Adamts4 (A disintegrin and metalloproteinase with thrombospondin motifs 4) in Mus musculus

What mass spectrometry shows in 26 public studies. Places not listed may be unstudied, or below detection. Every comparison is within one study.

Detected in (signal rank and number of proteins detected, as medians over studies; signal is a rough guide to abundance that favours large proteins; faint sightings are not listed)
- cerebrospinal fluid	rank 460 of 1500 (6 studies, 320 to 800)
- C2C12 myotubes	rank 2600 of 5300 (2 studies, 1500 to 3700)
- liver sinusoidal endothelial cells	rank 3100 of 6500 (1 study)
- lung fibroblasts	rank 4100 of 7100 (1 study)
- Neuro-2a cells	rank 4100 of 7200 (2 studies, 3300 to 5000)
- embryonic fibroblasts	rank 4900 of 8800 (1 study)
- MIN6 cells	rank 4900 of 8300 (1 study)
- hepatoma cells	rank 5100 of 8600 (1 study)
- podocytes	rank 4900 of 7400 (1 study)

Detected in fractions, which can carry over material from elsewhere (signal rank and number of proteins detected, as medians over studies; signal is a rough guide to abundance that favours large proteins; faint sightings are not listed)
- dermal microvascular endothelial cells, extracellular vesicles	rank 88 of 3300 (1 study)
- dermal fibroblasts, extracellular matrix	rank 32 of 250 (1 study)
- Tm1 cells, culture medium	rank 170 of 940 (1 study)
- Melan-a cells, culture medium	rank 240 of 850 (1 study)
- small intestinal epithelial cells, membranes	rank 900 of 6400 (1 study)

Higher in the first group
- cytoplasmic fraction of bone marrow cells from INR leukemic mice co-cultured with bone marrow endothelial cells; Compound 27 Elovl1 inhibitor (5 days) vs vehicle: 2-fold (n=3)
- membrane fraction of bone marrow cells from INR leukemic mice co-cultured with bone marrow endothelial cells; Compound 27 Elovl1 inhibitor (7 days) vs vehicle: 2.1-fold (n=3)
- conditioned serum-free medium of differentiated C2C12 myotubes; insulin (10 nM, 6 h) vs untreated: 2.4-fold (n=5)

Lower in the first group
- C2C12 mouse myotubes; sorafenib vs DMSO: 5-fold (n=3)
- cerebrospinal fluid of mice; 18 months vs 3 months of age, A30P transgenic: 1.6-fold (n=6)
- quiescent primary lung fibroblasts from mice, grown to confluence in culture; 32 °C vs 37 °C, both in 350 mOsm/l medium: 1.7-fold (n=2)
- allograft tumors of mouse melanoma cells grown in C57BL/6 mice; Ndufs4 knockout vs non-targeting control: 1.4-fold (n=4)
- mouse MIN6 pancreatic beta-cells; Tmed6 knockdown vs control: 1.5-fold (n=4)

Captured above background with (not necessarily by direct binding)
- anti-HA pull-downs from immortalized mouse embryonic fibroblasts; LysoTag lysosome IP vs mock IP, wild-type VPS35: 37-fold (n=6)
- anti-HA pull-downs from immortalized mouse embryonic fibroblasts; LysoTag lysosome IP vs mock IP, VPS35 D620N: quantified only in D620N lysosome IP (n=6)
- anti-HA pull-downs from homozygous VPS35 D620N knock-in mouse embryonic fibroblasts; LysoTag lysosome IP vs mock IP: 5.2-fold (n=6)
- streptavidin pull-downs with biotinylated RNA oligonucleotides from lysate of mouse NSC-34 cells; Biotin-pd7SK pull-down vs scrambled Biotin-scr control: quantified only in 7SK pull-down (n=3)

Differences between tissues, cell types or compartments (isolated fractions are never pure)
- extracellular vesicles from mouse 4T1 breast cancer cells; MoVes vs small EVs: 1.7-fold lower (n=3)